**Pseudomonas putida Quinohemoprotein amine dehydrogenase, beta subunit (peaD)**

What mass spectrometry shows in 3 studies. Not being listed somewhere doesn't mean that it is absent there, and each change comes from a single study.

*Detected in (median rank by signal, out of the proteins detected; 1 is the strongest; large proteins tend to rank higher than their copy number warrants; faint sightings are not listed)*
  cultured cells	#2400 of 3700 (1 study)

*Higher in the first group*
  Pseudomonas putida KT2440 strain HGL0640 cultured in M9 glucose medium | isoprenol vs no isoprenol | 74-fold (n=3)

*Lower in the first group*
  engineered Pseudomonas putida KT2440 strain grown in M9 minimal medium | L-malate added to D-alanine vs D-alanine alone | quantified only in alanine (n=3)
  Pseudomonas putida KT2440 cells | 50 uM PQQ vs DMSO, start-phase culture | 1.9-fold (n=4)

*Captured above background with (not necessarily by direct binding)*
  Pseudomonas putida KT2440 cells labeled in situ and enriched on streptavidin | PQQ6 probe vs native PQQ | 2.1-fold (n=4)